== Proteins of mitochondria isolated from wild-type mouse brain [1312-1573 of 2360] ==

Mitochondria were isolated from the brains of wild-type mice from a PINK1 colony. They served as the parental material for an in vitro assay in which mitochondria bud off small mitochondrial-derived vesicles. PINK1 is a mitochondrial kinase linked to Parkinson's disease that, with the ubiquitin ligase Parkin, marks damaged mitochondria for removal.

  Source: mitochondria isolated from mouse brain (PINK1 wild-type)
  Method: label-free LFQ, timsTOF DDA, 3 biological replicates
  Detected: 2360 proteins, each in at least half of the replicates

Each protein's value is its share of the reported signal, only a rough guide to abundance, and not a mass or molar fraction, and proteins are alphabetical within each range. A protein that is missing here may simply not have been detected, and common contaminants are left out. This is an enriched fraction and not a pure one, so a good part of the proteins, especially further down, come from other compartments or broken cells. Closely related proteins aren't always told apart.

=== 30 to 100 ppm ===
  Abhd11 – sn-1-specific diacylglycerol lipase ABHD11; annotated in: mitochondrion
  Abhd16a – Phosphatidylserine lipase ABHD16A; annotated in: membrane
  Aco1 – Cytoplasmic aconitate hydratase; annotated in: cytoplasm and cytosol
  Acp1 – Low molecular weight phosphotyrosine protein phosphatase; annotated in: cytoplasm
  Acsf3 – Malonate--CoA ligase ACSF3, mitochondrial; annotated in: mitochondrion
  Acss1 – Acetyl-coenzyme A synthetase 2-like, mitochondrial; annotated in: mitochondrion
  Actr3b – Actin-related protein 3B; annotated in: cytoplasm and cytoskeleton
  Adcy9 – Adenylate cyclase type 9; annotated in: cell membrane
  Adk – Adenosine kinase; annotated in: nucleus and cytoplasm
  Agl – Glycogen debranching enzyme
  Agpat5 – 1-acyl-sn-glycerol-3-phosphate acyltransferase epsilon; annotated in: endoplasmic reticulum and nucleus
  Akap12 – A-kinase anchor protein 12; annotated in: cytoplasm and cytoskeleton
  Akap7 – A-kinase anchor protein 7 isoform gamma; annotated in: nucleus and cytoplasm
  Ap1m1 – AP-1 complex subunit mu-1; annotated in: Golgi and cytoplasmic vesicle
  Ap3m2 – AP-3 complex subunit mu-2; annotated in: Golgi and cytoplasmic vesicle membrane
  Arhgef2 – Rho guanine nucleotide exchange factor 2; annotated in: cytoplasm and cytoskeleton
  Arl6ip5 – PRA1 family protein 3; annotated in: endoplasmic reticulum and cell membrane
  Arsa – Arylsulfatase A; annotated in: endoplasmic reticulum and lysosome
  Aspa – Aspartoacylase; annotated in: cytoplasm and nucleus
  Atp9a – Probable phospholipid-transporting ATPase IIA; annotated in: early endosome membrane and recycling endosome membrane
  Avp – Vasopressin-neurophysin 2-copeptin; annotated in: secreted
  Bcat2 – Branched-chain-amino-acid aminotransferase, mitochondrial; annotated in: mitochondrion
  Bckdk – Branched-chain alpha-ketoacid dehydrogenase kinase; annotated in: mitochondrion
  Blvra – Biliverdin reductase A; annotated in: cytoplasm and cytosol
  Ca4 – Carbonic anhydrase 4; annotated in: cell membrane
  Cacnb4 – Voltage-dependent L-type calcium channel subunit beta-4
  Cacng8 – Voltage-dependent calcium channel gamma-8 subunit; annotated in: cell membrane and postsynaptic density membrane
  Cars2 – Probable cysteine--tRNA ligase, mitochondrial; annotated in: mitochondrion
  Cbr4 – 3-oxoacyl-[acyl-carrier-protein] reductase; annotated in: mitochondrion
  Cd99l2 – CD99 antigen-like protein 2; annotated in: cell membrane and cell junction
  Chchd2 – Coiled-coil-helix-coiled-coil-helix domain-containing protein 2; annotated in: nucleus and mitochondrion
  Chmp6 – Charged multivesicular body protein 6; annotated in: endomembrane system and endosome membrane
  Clic1 – Chloride intracellular channel protein 1; annotated in: nucleus and cytoplasm
  Cntfr – Ciliary neurotrophic factor receptor subunit alpha; annotated in: cell membrane
  Coasy – Bifunctional coenzyme A synthase; annotated in: cytoplasm and mitochondrion
  Copa – Coatomer subunit alpha; annotated in: cytoplasm and Golgi
  Cops3 – COP9 signalosome complex subunit 3; annotated in: cytoplasm and nucleus
  Cops7a – COP9 signalosome complex subunit 7a; annotated in: cytoplasm and nucleus
  Cpt1a – Carnitine O-palmitoyltransferase 1, liver isoform; annotated in: mitochondrion
  Crk – Adapter molecule crk; annotated in: cytoplasm and cell membrane
  Cryz – Quinone oxidoreductase; annotated in: cytoplasm
  Cse1l – Exportin-2; annotated in: cytoplasm and nucleus
  Cst3 – Cystatin-C; annotated in: secreted
  D1Pas1/Ddx3x – Putative ATP-dependent RNA helicase Pl10
  D430041D05Rik – RIKEN cDNA D430041D05 gene
  Dap3 – Small ribosomal subunit protein mS29; annotated in: mitochondrion
  Dars1 – Aspartate--tRNA ligase, cytoplasmic; annotated in: cytoplasm
  Ddah2 – Putative hydrolase DDAH2; annotated in: cytoplasm and mitochondrion
  Ddb1 – DNA damage-binding protein 1; annotated in: cytoplasm and nucleus
  Ddx1 – ATP-dependent RNA helicase DDX1; annotated in: nucleus and cytoplasm
  Dguok – Deoxyguanosine kinase, mitochondrial; annotated in: mitochondrion and cytoplasm
  Dip2b – Disco-interacting protein 2 homolog B; annotated in: cell projection and dendrite
  Dlgap1 – Disks large-associated protein 1; annotated in: cell membrane and postsynaptic density
  Dtd1 – D-aminoacyl-tRNA deacylase 1; annotated in: nucleus and cytoplasm
  Emc1 – ER membrane protein complex subunit 1; annotated in: endoplasmic reticulum
  Endog – Endonuclease G, mitochondrial; annotated in: mitochondrion
  Enpp6 – Glycerophosphocholine cholinephosphodiesterase ENPP6; annotated in: cell membrane
  Eprs1 – Bifunctional glutamate/proline--tRNA ligase; annotated in: cytoplasm and cytosol
  Eri3 – ERI1 exoribonuclease 3
  Ezr – Ezrin; annotated in: apical cell membrane and cell projection
  Faah – Fatty-acid amide hydrolase 1; annotated in: endoplasmic reticulum and Golgi
  Fabp3 – Fatty acid-binding protein, heart; annotated in: cytoplasm
  Fabp7 – Fatty acid-binding protein, brain; annotated in: cytoplasm
  Faim2 – Protein lifeguard 2; annotated in: cell membrane and membrane raft
  Fam177a1 – Protein FAM177A1
  Fgf12 – Fibroblast growth factor 12; annotated in: nucleus
  Fhl1 – Four and a half LIM domains protein 1; annotated in: cytoplasm and nucleus
  Fkbp4 – Peptidyl-prolyl cis-trans isomerase FKBP4; annotated in: cytoplasm and cytosol
  G3bp2 – Ras GTPase-activating protein-binding protein 2; annotated in: cytoplasm and stress granule
  G6pdx – Glucose-6-phosphate 1-dehydrogenase X; annotated in: cytoplasm and cytosol
  Gdpd1 – Lysophospholipase D GDPD1; annotated in: cytoplasm and membrane
  Gldc – Glycine dehydrogenase (decarboxylating), mitochondrial; annotated in: mitochondrion
  Glrx3 – Glutaredoxin-3; annotated in: cytoplasm and cytosol
  Gng10 – Guanine nucleotide-binding protein G(I)/G(S)/G(O) subunit gamma-10; annotated in: cell membrane
  Gng4 – Guanine nucleotide-binding protein G(I)/G(S)/G(O) subunit gamma-4; annotated in: cell membrane
  Gria3 – Glutamate receptor 3; annotated in: cell membrane and postsynaptic cell membrane
  Grin1 – Glutamate receptor ionotropic, NMDA 1; annotated in: cell membrane and postsynaptic cell membrane
  Grin2b – Glutamate receptor ionotropic, NMDA 2B; annotated in: cell membrane and postsynaptic cell membrane
  Grm2 – Metabotropic glutamate receptor 2; annotated in: cell membrane and synapse
  Gsk3b – Glycogen synthase kinase-3 beta; annotated in: cytoplasm and nucleus
  Guk1 – Guanylate kinase; annotated in: photoreceptor inner segment and cytoplasm
  Hgs – Hepatocyte growth factor-regulated tyrosine kinase substrate; annotated in: cytoplasm and early endosome membrane
  Hint3 – Adenosine 5'-monophosphoramidase HINT3; annotated in: cytoplasm and nucleus
  Ina – Alpha-internexin
  Inpp1 – Inositol polyphosphate 1-phosphatase
  Inpp5a – Inositol polyphosphate-5-phosphatase A; annotated in: cell membrane and cell projection
  Itgav – Integrin alpha-V; annotated in: cell membrane and cell junction
  Jam3 – Junctional adhesion molecule C; annotated in: cell membrane and cell junction
  Kars1 – Lysine--tRNA ligase; annotated in: cytoplasm and cytosol
  Kif1a – Kinesin-like protein KIF1A; annotated in: cytoplasm and cytoskeleton
  Lamtor1 – Ragulator complex protein LAMTOR1; annotated in: lysosome and late endosome membrane
  Lamtor5 – Ragulator complex protein LAMTOR5; annotated in: lysosome and cytoplasm
  Letmd1 – LETM1 domain-containing protein 1; annotated in: mitochondrion and nucleus
  Lgalsl – Galectin-related protein
  Lingo1 – Leucine-rich repeat and immunoglobulin-like domain-containing nogo receptor-interacting protein 1; annotated in: cell membrane
  Lmtk3 – Serine/threonine-protein kinase LMTK3; annotated in: membrane and cell projection
  Lnpk – Endoplasmic reticulum junction formation protein lunapark; annotated in: endoplasmic reticulum
  Lrrc7 – Leucine-rich repeat-containing protein 7; annotated in: cytoplasm and postsynaptic density
  Lta4h – Leukotriene A-4 hydrolase; annotated in: cytoplasm
  Manf – Mesencephalic astrocyte-derived neurotrophic factor; annotated in: secreted and endoplasmic reticulum
  Map6d1 – MAP6 domain-containing protein 1; annotated in: Golgi and cytoplasm
  Mapk3 – Mitogen-activated protein kinase 3; annotated in: cytoplasm and nucleus
  Marchf5 – E3 ubiquitin-protein ligase MARCHF5; annotated in: mitochondrion and endoplasmic reticulum
  Mark1 – Serine/threonine-protein kinase MARK1; annotated in: cell membrane and cytoplasm
  Mcat – Malonyl-CoA-acyl carrier protein transacylase, mitochondrial; annotated in: mitochondrion
  Mcee – Methylmalonyl-CoA epimerase, mitochondrial; annotated in: mitochondrion
  Mcts1/Mcts2 – Malignant T-cell-amplified sequence 1; annotated in: cytoplasm
  Mlf2 – Myeloid leukemia factor 2; annotated in: cytoplasm and nucleus
  Mpi – Mannose-6-phosphate isomerase; annotated in: cytoplasm
  Mrpl1 – Large ribosomal subunit protein uL1m; annotated in: mitochondrion
  Mrpl39 – Large ribosomal subunit protein mL39; annotated in: mitochondrion
  Mrpl44 – Large ribosomal subunit protein mL44; annotated in: mitochondrion
  Mrps2 – Small ribosomal subunit protein uS2m; annotated in: mitochondrion
  Msrb2 – Methionine-R-sulfoxide reductase B2, mitochondrial; annotated in: mitochondrion
  Mtcl3 – Microtubule cross-linking factor 3; annotated in: membrane
  Nap1l1 – Nucleosome assembly protein 1-like 1; annotated in: nucleus and cytoplasm
  Ndufaf1 – Complex I intermediate-associated protein 30, mitochondrial; annotated in: mitochondrion
  Nefm – Neurofilament medium polypeptide; annotated in: cytoplasm and cytoskeleton
  Nf1 – Neurofibromin; annotated in: nucleus and nucleolus
  Nif3l1 – NIF3-like protein 1; annotated in: cytoplasm and nucleus
  Nln – Neurolysin, mitochondrial; annotated in: mitochondrion and cytoplasm
  Nudc – Nuclear migration protein nudC; annotated in: cytoplasm and cytoskeleton
  Nutf2 – Nuclear transport factor 2; annotated in: cytoplasm and cytosol
  Ociad2 – OCIA domain-containing protein 2; annotated in: endosome and mitochondrion
  Olfm1 – Noelin; annotated in: secreted and synapse
  Oxsm – 3-oxoacyl-[acyl-carrier-protein] synthase, mitochondrial; annotated in: mitochondrion
  Pa2g4 – Proliferation-associated protein 2G4; annotated in: cytoplasm and nucleus
  Pak2 – Serine/threonine-protein kinase PAK 2; annotated in: cytoplasm and nucleus
  Pcdhga9 – Protocadherin gamma A9
  Pdcd5 – Programmed cell death protein 5
  Pgam5 – Serine/threonine-protein phosphatase PGAM5, mitochondrial; annotated in: mitochondrion
  Pip4k2a – Phosphatidylinositol 5-phosphate 4-kinase type-2 alpha; annotated in: cell membrane and nucleus
  Plcb4 – Phosphoinositide phospholipase C
  Plxnb1 – Plexin-B1; annotated in: cell membrane
  Pnpla8 – Calcium-independent phospholipase A2-gamma; annotated in: endoplasmic reticulum and mitochondrion
  Ppm1a – Protein phosphatase 1A; annotated in: nucleus and cytoplasm
  Ppme1 – Protein phosphatase methylesterase 1
  Prpsap2 – Phosphoribosyl pyrophosphate synthase-associated protein 2
  Psma1 – Proteasome subunit alpha type-1; annotated in: cytoplasm and nucleus
  Psma3 – Proteasome subunit alpha type-3; annotated in: cytoplasm and nucleus
  Psma5 – Proteasome subunit alpha type-5; annotated in: cytoplasm and nucleus
  Psmb1 – Proteasome subunit beta type-1; annotated in: cytoplasm and nucleus
  Psmb4 – Proteasome subunit beta type-4; annotated in: cytoplasm and nucleus
  Psmb5 – Proteasome subunit beta type-5; annotated in: cytoplasm and nucleus
  Psmc3 – 26S proteasome regulatory subunit 6A; annotated in: cytoplasm and nucleus
  Psmd2 – 26S proteasome non-ATPase regulatory subunit 2
  Ptpn11 – Tyrosine-protein phosphatase non-receptor type 11; annotated in: cytoplasm
  Ranbp1 – Ran-specific GTPase-activating protein
  Rap1gap – Rap1 GTPase-activating protein 1; annotated in: Golgi
  Rdx – Radixin; annotated in: cell membrane and cytoplasm
  Rnpep – Aminopeptidase B; annotated in: secreted
  Rpl15 – Large ribosomal subunit protein eL15; annotated in: cytoplasm
  Rpl23a – Large ribosomal subunit protein uL23; annotated in: cytoplasm and nucleus
  Rpl32 – Large ribosomal subunit protein eL32; annotated in: cytoplasm
  Rps15a – Small ribosomal subunit protein uS8; annotated in: cytoplasm and nucleus
  Rps23 – Small ribosomal subunit protein uS12; annotated in: cytoplasm and cytosol
  Rps26 – Small ribosomal subunit protein eS26; annotated in: cytoplasm and cytosol
  Rps9 – Small ribosomal subunit protein uS4; annotated in: cytoplasm and nucleus
  Rrbp1 – Ribosome-binding protein 1; annotated in: endoplasmic reticulum
  Rtn4ip1 – NAD(P)H oxidoreductase RTN4IP1, mitochondrial; annotated in: mitochondrion
  Sars2 – Serine--tRNA ligase, mitochondrial; annotated in: mitochondrion
  Scfd1 – Sec1 family domain-containing protein 1; annotated in: cytoplasm and endoplasmic reticulum
  Scg2 – Secretogranin-2; annotated in: secreted
  Scg5 – Neuroendocrine protein 7B2; annotated in: secreted
  Sdhaf4 – Succinate dehydrogenase assembly factor 4, mitochondrial; annotated in: mitochondrion
  Sec14l2 – SEC14-like protein 2; annotated in: cytoplasm and nucleus
  Sez6l2 – Seizure 6-like protein 2; annotated in: cell membrane and endoplasmic reticulum
  Sh3gl1 – Endophilin-A2; annotated in: cytoplasm and early endosome membrane
  Shank2 – SH3 and multiple ankyrin repeat domains 2
  Slc16a1 – Monocarboxylate transporter 1; annotated in: cell membrane and basolateral cell membrane
  Slc25a20 – Mitochondrial carnitine/acylcarnitine carrier protein; annotated in: mitochondrion
  Slc27a4 – Long-chain fatty acid transport protein 4; annotated in: endoplasmic reticulum
  Slc6a5 – Sodium- and chloride-dependent glycine transporter 2; annotated in: cell membrane
  Sncg – Gamma-synuclein; annotated in: cytoplasm and perinuclear region
  Snx1 – Sorting nexin-1; annotated in: endosome membrane and Golgi
  Snx27 – Sorting nexin-27; annotated in: early endosome membrane and cytoplasm
  Snx4 – Sorting nexin-4; annotated in: early endosome and early endosome membrane
  Snx5 – Sorting nexin-5; annotated in: endosome and early endosome
  Sod1 – Superoxide dismutase [Cu-Zn]; annotated in: cytoplasm and nucleus
  Sri – Sorcin; annotated in: cytoplasm and sarcoplasmic reticulum membrane
  Ssbp1 – Single-stranded DNA-binding protein, mitochondrial; annotated in: mitochondrion
  Stum – Protein stum homolog; annotated in: membrane
  Stxbp5l – Syntaxin-binding protein 5-like; annotated in: cytoplasm and cell membrane
  Syn3 – Synapsin-3; annotated in: cytoplasmic vesicle and secretory vesicle
  Synj2bp – Synaptojanin-2-binding protein; annotated in: mitochondrion and cytoplasm
  Tamm41 – Phosphatidate cytidylyltransferase, mitochondrial; annotated in: mitochondrion
  Tbrg4 – FAST kinase domain-containing protein 4; annotated in: mitochondrion
  Tmed10 – Transmembrane emp24 domain-containing protein 10; annotated in: endoplasmic reticulum and Golgi
  Tmem30a – Cell cycle control protein 50A; annotated in: membrane and cell membrane
  Tmx4 – Thioredoxin-related transmembrane protein 4; annotated in: nucleus and endoplasmic reticulum
  Tpp2 – Tripeptidyl-peptidase 2; annotated in: cytoplasm and nucleus
  Txndc5 – Thioredoxin domain-containing protein 5; annotated in: endoplasmic reticulum
  Ubxn6 – UBX domain-containing protein 6; annotated in: cytoplasm and cytosol
  Uggt1 – UDP-glucose:glycoprotein glucosyltransferase 1; annotated in: endoplasmic reticulum
  Uqcc2 – Ubiquinol-cytochrome c reductase complex assembly factor 2; annotated in: mitochondrion
  Uso1 – General vesicular transport factor p115; annotated in: cytoplasm and cytosol
  Usp14 – Ubiquitin carboxyl-terminal hydrolase 14; annotated in: cytoplasm and cell membrane
  Vcl – Vinculin; annotated in: cell membrane and cell junction
  Vps26a – Vacuolar protein sorting-associated protein 26A; annotated in: cytoplasm and endosome membrane
  Wdr47 – WD repeat-containing protein 47; annotated in: cytoplasm and cytoskeleton
  Wdr48 – WD repeat-containing protein 48; annotated in: nucleus and cytoplasm
  Xpo7 – Exportin-7; annotated in: cytoplasm and nucleus
  Ykt6 – Synaptobrevin homolog YKT6; annotated in: cytoplasm and cytosol

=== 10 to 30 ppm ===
  Abcd3 – ATP-binding cassette sub-family D member 3; annotated in: peroxisome
  Actr10 – Actin-related protein 10; annotated in: cytoplasm and cytoskeleton
  Adck1 – AarF domain-containing protein kinase 1; annotated in: mitochondrion
  Appl1 – DCC-interacting protein 13-alpha; annotated in: early endosome membrane and nucleus
  Arf6 – ADP-ribosylation factor 6; annotated in: cytoplasm and cytosol
  Arhgef7 – Rho guanine nucleotide exchange factor 7; annotated in: cell junction and focal adhesion
  Atcay – Caytaxin; annotated in: cell projection and axon
  C1qb – Complement C1q subcomponent subunit B; annotated in: secreted and cell surface
  Cab39 – Calcium-binding protein 39; annotated in: cytoplasm
  Camk1d – Calcium/calmodulin-dependent protein kinase type 1D; annotated in: cytoplasm and nucleus
  Capns1 – Calpain small subunit 1; annotated in: cytoplasm and cell membrane
  Caprin1 – Caprin-1; annotated in: cytoplasm and cytoplasmic ribonucleoprotein granule
  Chmp4b – Charged multivesicular body protein 4b; annotated in: cytoplasm and cytosol
  Clip2 – CAP-Gly domain-containing linker protein 2; annotated in: cytoplasm and cytoskeleton
  Coa7 – Cytochrome c oxidase assembly factor 7; annotated in: mitochondrion
  Coq5 – 2-methoxy-6-polyprenyl-1,4-benzoquinol methylase, mitochondrial; annotated in: mitochondrion
  Coq7 – NADPH-dependent 3-demethoxyubiquinone 3-hydroxylase, mitochondrial; annotated in: mitochondrion
  Cox17 – Cytochrome c oxidase copper chaperone; annotated in: mitochondrion and cytoplasm
  Cox7a2l – Cytochrome c oxidase subunit 7A2-like, mitochondrial; annotated in: mitochondrion
  Cpne4 – Copine-4
  Cul3 – Cullin-3; annotated in: nucleus and Golgi
  Dpp3 – Dipeptidyl peptidase 3; annotated in: cytoplasm and cytosol
  Eif1 – Eukaryotic translation initiation factor 1; annotated in: cytoplasm
  Eif2s3x/Eif2s3y – Eukaryotic translation initiation factor 2 subunit 3, X-linked; annotated in: cytoplasm and cytosol
  Eif3g – Eukaryotic translation initiation factor 3 subunit G; annotated in: cytoplasm and nucleus
  Elavl2 – ELAV-like protein 2
  Gabarapl2 – Gamma-aminobutyric acid receptor-associated protein-like 2; annotated in: cytoplasmic vesicle and autophagosome
  Gnai3 – Guanine nucleotide-binding protein G(i) subunit alpha-3; annotated in: cytoplasm and cell membrane
  Gnal – Guanine nucleotide-binding protein G(olf) subunit alpha; annotated in: cell membrane
  Hexa – Beta-hexosaminidase subunit alpha; annotated in: lysosome
  Hnrnpa2b1 – Heterogeneous nuclear ribonucleoproteins A2/B1; annotated in: nucleus and nucleoplasm
  Idi1 – Isopentenyl-diphosphate Delta-isomerase 1; annotated in: peroxisome
  Kcna1 – Potassium voltage-gated channel subfamily A member 1; annotated in: cell membrane and cell projection
  Lars2 – Probable leucine--tRNA ligase, mitochondrial; annotated in: mitochondrion
  Marcksl1 – MARCKS-related protein; annotated in: cytoplasm and cytoskeleton
  Mlec – Malectin; annotated in: endoplasmic reticulum
  Mrps25 – Small ribosomal subunit protein mS25; annotated in: mitochondrion
  Mtx3 – Metaxin
  Ngef – Ephexin-1; annotated in: cytoplasm and membrane
  Nudt2 – Bis(5'-nucleosyl)-tetraphosphatase [asymmetrical]
  Osbpl1a – Oxysterol-binding protein-related protein 1; annotated in: late endosome
  Pacsin2 – Protein kinase C and casein kinase substrate in neurons protein 2; annotated in: cytoplasm and cytoskeleton
  Pfdn6 – Prefoldin subunit 6
  Pgs1 – CDP-diacylglycerol--glycerol-3-phosphate 3-phosphatidyltransferase, mitochondrial; annotated in: mitochondrion
  Plcl1 – Inactive phospholipase C-like protein 1; annotated in: cytoplasm
  Psmb3 – Proteasome subunit beta type-3; annotated in: cytoplasm and nucleus
  Psmd1 – 26S proteasome non-ATPase regulatory subunit 1
  Psmd4 – 26S proteasome non-ATPase regulatory subunit 4
  Rab8b – Ras-related protein Rab-8B; annotated in: cell membrane and cytoplasmic vesicle
  Rps27/Rps27l – Small ribosomal subunit protein eS27; annotated in: cytoplasm and nucleus
  Sfpq – Splicing factor, proline- and glutamine-rich; annotated in: nucleus and cytoplasm
  Slc9a1 – Sodium/hydrogen exchanger 1; annotated in: cell membrane and basolateral cell membrane
  Slirp – SRA stem-loop-interacting RNA-binding protein, mitochondrial; annotated in: mitochondrion and nucleus
  Tbc1d24 – TBC1 domain family member 24; annotated in: cell membrane and cytoplasm
  Tdrkh – Tudor and KH domain-containing protein; annotated in: cytoplasm and mitochondrion
  Timm8b – Mitochondrial import inner membrane translocase subunit Tim8 B; annotated in: mitochondrion
  Tmem126a – Transmembrane protein 126A; annotated in: mitochondrion
  Twf1 – Twinfilin-1; annotated in: cytoplasm and cytoskeleton
  Ube2d2/Ube2d3 – Ubiquitin-conjugating enzyme E2 D2